## Homo sapiens GABRA2 (Gamma-aminobutyric acid receptor subunit alpha-2)

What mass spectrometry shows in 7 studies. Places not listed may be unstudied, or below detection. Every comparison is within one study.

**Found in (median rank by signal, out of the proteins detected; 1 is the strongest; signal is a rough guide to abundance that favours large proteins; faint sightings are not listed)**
- temporal cortex; rank 1900 of 4800 (2 studies)
- prefrontal cortex; rank 3300 of 8500 (1 study)
- CA1 region of hippocampus; rank 2700 of 5300 (1 study)
- cerebral cortex; rank 2900 of 5600 (1 study)
- perirhinal cortex; rank 2800 of 4900 (1 study)
- dentate gyrus; rank 2900 of 4900 (1 study)
- entorhinal cortex; rank 2900 of 4800 (1 study)
- hippocampus; rank 3300 of 5300 (1 study)

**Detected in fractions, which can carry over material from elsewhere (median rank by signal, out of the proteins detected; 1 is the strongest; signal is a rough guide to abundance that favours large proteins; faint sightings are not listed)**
- angular gyrus, sarkosyl-insoluble fraction; rank 1700 of 7500 (1 study)

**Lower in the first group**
- IFN-γ (48 h) vs no IFN-γ, both with PTP4A1 siRNA, in human NCI-H1944 lung adenocarcinoma cells: 1.9-fold (n=3)